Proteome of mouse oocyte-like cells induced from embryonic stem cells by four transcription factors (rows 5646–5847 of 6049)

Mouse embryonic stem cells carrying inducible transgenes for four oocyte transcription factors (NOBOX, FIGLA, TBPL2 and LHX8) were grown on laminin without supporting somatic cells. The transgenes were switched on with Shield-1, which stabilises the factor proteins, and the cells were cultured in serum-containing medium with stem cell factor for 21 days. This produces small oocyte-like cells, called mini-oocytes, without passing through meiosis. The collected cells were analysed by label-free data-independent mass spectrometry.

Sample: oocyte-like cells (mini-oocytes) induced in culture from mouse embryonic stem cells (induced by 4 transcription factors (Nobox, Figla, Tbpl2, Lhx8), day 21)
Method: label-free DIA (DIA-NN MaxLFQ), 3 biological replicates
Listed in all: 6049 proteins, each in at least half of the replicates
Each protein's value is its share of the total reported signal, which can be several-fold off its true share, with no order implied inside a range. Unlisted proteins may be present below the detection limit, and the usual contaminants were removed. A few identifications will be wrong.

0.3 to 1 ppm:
Abca7
Abhd15
Acss3
Anks6
Ap3s1
Arhgap32
Arhgef28
Arhgef4
Asap3
Asnsd1
Atrx
Azi2
Bace2
Bltp3b
Bnip2
Btbd8
Ccdc138
Ccdc201
Cd55b
Cdk8
Cdkal1
Cep135
Cep162
Cep164
Cep290
Cep63
Chchd2
Cln5
Cmah
Cnksr3
Cramp1
Cryzl2
Ctc1
Cyp2f2
Dglucy
Dhdds
Dhx34
Dna2
Dock8
Eed
Efhc1
Eif2ak2
Elf2
Endog
Epc1
Epm2aip1
Exoc6
Fam114a1
Fam120b
Fam3a
Fancg
Fau
Fbxl17
Fbxl21
Fem1aa
Fhl3
Fmn2
Fnip1
Gap43
Ggnbp2
Gm2a
Gpbp1l1
Gsdmd
Gtf2h2
Hdac11
Helq
Hivep1
Hmgcr
Hp1bp3
Hps6
Hsd3b7
Ing2
Itpka
Kansl2
Kansl3
Kdm4b
Kdm6a
Kif20a
Kif20b
Kif27
L3mbtl2
Ldb1
Ldlrap1
Leng8
Leo1
Lrrc42
Lrrc45
Malsu1
Map1a
Map3k11
Map3k12
Map3k13
Max
Mbl2
Megf6
Mier3
Mn1
Mnat1
Mob3a
Mocs1
Mpp7
Mthfd2l
Mtmr1
Mtmr10
Mybl2
Myo19
Naa40
Nat2
Ncbp2
Nckap5
Ncoa7
Ncor2
Ndufa7
Nek8
Nkapl/Nkap
Nkd1
Nlrx1
Nrbp2
Ntan1
Nup43
Oas3
Pcnx1
Pde4dip
Peli1
Phf14
Phf21a
Phip
Phldb3
Pigq
Piwil1
Plcb2
Plce1
Plekhj1
Ppef1
Psd3
Pum1
Pus3
Qpctl
Rab11fip3
Rab28
Rab40c
Rabl2
Renbp
Resf1
Ret
Rex1bd
Rexo4
Rfxank
Rida
Riox1
Rnf168
Rnf220
Rreb1
Rxra
Sanbr
Septin10
Serhl
Sft2d2
Sh3bp5l
Sh3rf1
Sirt3
Slc9a3
Smc6
Snrnp48
Snta1
Snx27
Snx29
Sos2
Steap4
Synpo2
Taf1c
Taf4b
Tanc2
Taok3
Tecpr2
Tedc1
Tepsin
Timeless
Tjp3
Tlk1
Tmem260
Tmlhe
Top3a
Tpgs1
Traip
Tyw5
Ube2n
Usp25
Usp26
Vat1l
Vwa5a
Wdfy3
Wdr24
Wee1
Xirp2
Zc3h18
Zfand2b
Zfp280b
Zfp407
Zfyve19
Zmat5
Zmynd10